TNPO1 – Transportin 1, Equus caballus

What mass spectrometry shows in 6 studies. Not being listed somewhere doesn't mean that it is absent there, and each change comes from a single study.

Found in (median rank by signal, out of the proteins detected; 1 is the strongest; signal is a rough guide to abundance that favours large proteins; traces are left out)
- myofibroblasts  #570 of 3200 (1 study)
- synovial fluid  #360 of 670 (1 study)
- endometrium  #860 of 2000 (1 study)
- right atrium  #1800 of 4800 (1 study)
- deep digital flexor tendon  #1700 of 3900 (1 study)
- superficial digital flexor tendon  #1900 of 4600 (1 study)
- common digital extensor tendon  #1800 of 3800 (1 study)
- right ventricle  #2100 of 4600 (1 study)
- left ventricle  #2100 of 4500 (1 study)
- articular cartilage  #1700 of 3000 (1 study)
- left atrium  #2200 of 4500 (1 study)